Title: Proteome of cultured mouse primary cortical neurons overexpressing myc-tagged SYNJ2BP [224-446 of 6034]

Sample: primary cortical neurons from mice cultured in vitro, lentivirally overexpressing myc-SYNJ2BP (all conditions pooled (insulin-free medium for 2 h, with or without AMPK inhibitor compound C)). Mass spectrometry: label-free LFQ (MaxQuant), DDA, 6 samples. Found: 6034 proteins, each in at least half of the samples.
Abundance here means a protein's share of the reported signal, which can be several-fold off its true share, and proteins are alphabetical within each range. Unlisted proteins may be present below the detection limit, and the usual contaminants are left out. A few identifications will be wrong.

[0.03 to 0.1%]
Acat2; Acot7; Actr1a; Actr2; Actr3; Alyref; Ap2b1; Ap2m1; Arf4; Arf5; Arl8a; Arpc2; Arpc4; Atp2a2; Atp5f1e; Atp5mg; Atp6v0a1; Atp6v0c; Atp6v0d1; Atp6v1a; Atp6v1b2; C1qbp; Cap1.
Capza2; Casp3; Cbx3; Ccar1; Cct2; Cct3; Cct6a; Cct7; Cct8; Cd200; Cdc42; Cend1; Cenpv; Cisd1; Clasp2; Coro1c; Cotl1; Cox5a; Cox5b; Cox7a2; Cox7c; Crip2; Cxadr.
Cyb5r3; Cyc1; Cycs; Dbi; Dclk1; Ddx17; Dlat; Dld; Dync1h1; Dynll2; Eef1b; Eef1g; Eif4a3; Eif5a; Elavl1; Elavl3; Emsy; Erlin2; Fabp7; Fam171a2; Fasn; Fdps; Fh.
Fkbp1a; Fkbp2; Fxyd6; Ganab; Gatd3; Glud1; Gna11; Gnai2; Gpi; Gpm6b; Gstp1/Gstp2; H1-0; H3-3a/H3-5; Herc2; Hint1; Hk1; Hmgb1; Hmgcs1; Idh3b; Ilf2; Immt; Jpt1; Khdrbs1.
Kif3b; Kpnb1; Lsamp; Map3k19; Mapre1; Mars1; Mdh1; Mtch2; Myl6; Ncl; Ndufa4; Ndufs1; Negr1; Nlgn3; Nsdhl; Oat; Ola1; P4hb; Pabpc1; Pafah1b1; Pafah1b3; Park7; Pcbp1.
Pcbp2; Pdha1; Pdhb; Pfn1; Pfn2; Pgam1; Pmpcb; Ppp1ca; Ppp2cb; Ppp3cb; Prdx1; Prdx5; Prkar2b; Psip1; Psma5; Ptbp2; Ptges3; Qars1; Rab10; Rab14; Rab2a; Rab3a; Rab3c.
Rab5c; Rab7a; Rala; Ran/Rasl2-9; Ranbp1; Rap1b; Rbm3; Reep5; Rhoa/Rhoc; Rpl10/Rpl10l; Rpl11; Rpl12; Rpl13a; Rpl14; Rpl15; Rpl18; Rpl21; Rpl22; Rpl23; Rpl24; Rpl27; Rpl28; Rpl29.
Rpl3; Rpl31; Rpl34; Rpl35a; Rpl36; Rpl7a; Rpl8; Rps11; Rps12; Rps13; Rps16; Rps19; Rps2; Rps20; Rps23; Rps27l; Rps7; Rps9; Sdha; Sdhb; Sec61b; Sfxn3; Slc25a1.
Slc25a12; Slc25a22; Slc3a2; Snap91; Snd1; Snrpd1; Snrpd3; Snu13; Sod2; Sptbn1; Srsf2; Srsf6; Stip1; Stx1b; Sucla2; Sumo2; Syn1; Syncrip; Tardbp; Tcp1; Tmpo; Tomm22; Top2b.
Tpi1; Tpm3; Tpt1; Tra2b; Tubb4a; U2af1; U2af2; Ube2n; Ubfd1; Uqcr10; Uqcrb; Uqcrfs1; Vcp; Vdac3; Vsnl1; Ybx1.